Title: Pseudomonas putida acoA (Acetoin dehydrogenase, alpha subunit) [Q88QD9]

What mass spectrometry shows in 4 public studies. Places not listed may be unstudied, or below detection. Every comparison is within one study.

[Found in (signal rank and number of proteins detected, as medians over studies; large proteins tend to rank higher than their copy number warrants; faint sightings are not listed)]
* cultured cells  rank 1100 of 2000 (3 studies, 840 to 1400)

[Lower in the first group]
* 1 g/L isoprenol vs glucose — Pseudomonas putida KT2440 wild-type cells carrying plasmid pTE518 — 4.4x (n=2)
* 0.5 uM PQQ vs DMSO, start-phase culture — Pseudomonas putida KT2440 cells — 3.9x (n=4)
* 50 uM PQQ vs DMSO, start-phase culture — Pseudomonas putida KT2440 cells — 4.4x (n=4)